## EIF3I (Eukaryotic translation initiation factor 3 subunit I) in Gallus gallus [E1C6T8]

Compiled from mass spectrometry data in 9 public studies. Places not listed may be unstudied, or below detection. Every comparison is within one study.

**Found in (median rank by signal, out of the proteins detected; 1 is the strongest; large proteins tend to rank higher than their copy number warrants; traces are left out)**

- embryonic fibroblasts  rank 360 of 2300 (1 study)
- DT40 cells  rank 590 of 5100 (2 studies, 310 to 880)
- chondrogenic micromass culture  rank 720 of 5900 (1 study)
- brain  rank 810 of 6300 (1 study)
- bursa of Fabricius (Gallus gallus with Reticuloendotheliosis virus)  rank 840 of 5600 (1 study)
- midbrain  rank 980 of 5800 (1 study)
- liver  rank 1200 of 3300 (2 studies, 830 to 1500)

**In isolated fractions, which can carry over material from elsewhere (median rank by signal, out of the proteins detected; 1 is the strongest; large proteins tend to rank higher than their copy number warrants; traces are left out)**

- DT40 cells, chromatin  rank 900 of 4200 (1 study)